## cse-1 (Neuronal calcium sensor 1), Neurospora crassa [Q7RZ93]

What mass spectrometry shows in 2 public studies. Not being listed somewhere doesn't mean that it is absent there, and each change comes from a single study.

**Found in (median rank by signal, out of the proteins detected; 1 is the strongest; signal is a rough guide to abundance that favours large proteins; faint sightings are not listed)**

  conidia	#1500 of 3600 (1 study)
  cultured cells	#2000 of 3600 (1 study)
  mycelium	#2200 of 3600 (1 study)